BAFFR-associated proteins in BAFF-stimulated LPS-activated mouse B cells: Strep-tagged BAFFR versus untagged control pull-down

BAFFR (Tnfrsf13c) is the main receptor through which the cytokine BAFF keeps mature B cells alive. Splenic B cells from mice whose endogenous BAFFR carries a C-terminal Twin-Strep-tag were activated with LPS, stimulated briefly with BAFF and lysed. BAFFR was then captured on Strep-Tactin beads and released with biotin. Identical pull-downs from untagged wild-type cells, also stimulated with BAFF, serve as the background control. The study also revises the usual view of the co-purifying receptor TACI. TACI was long thought to restrain B cell survival, but here it was found not to regulate survival directly. Instead, it is needed for marginal zone B cell development.

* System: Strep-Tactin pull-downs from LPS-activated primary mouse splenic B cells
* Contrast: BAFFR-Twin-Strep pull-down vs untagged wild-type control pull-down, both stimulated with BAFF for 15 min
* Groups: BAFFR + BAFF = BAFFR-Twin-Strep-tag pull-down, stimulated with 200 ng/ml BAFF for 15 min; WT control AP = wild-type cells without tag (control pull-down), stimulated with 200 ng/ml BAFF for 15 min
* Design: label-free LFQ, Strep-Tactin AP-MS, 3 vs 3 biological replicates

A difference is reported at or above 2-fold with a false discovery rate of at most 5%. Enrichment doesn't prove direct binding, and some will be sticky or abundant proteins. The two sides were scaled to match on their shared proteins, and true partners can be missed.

Of 52 proteins tested, 3 were enriched.

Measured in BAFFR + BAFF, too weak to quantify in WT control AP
Tnfrsf13c (Tumor necrosis factor receptor superfamily member 13C): 3/3 replicates; Tnfrsf13b (Tumor necrosis factor receptor superfamily member 13B): 3/3 replicates; Tnfsf13b (Tumor necrosis factor ligand superfamily member 13B): 3/3 replicates.

Besides the tagged bait, BAFF and TACI (Tnfrsf13b) are specific to the tagged pull-down. BAFF here is the recombinant ligand added to the cells, recovered because it is bound to the receptor. TACI is a related TNF receptor family member that also binds BAFF and APRIL, so it could join the complex directly or through shared ligand.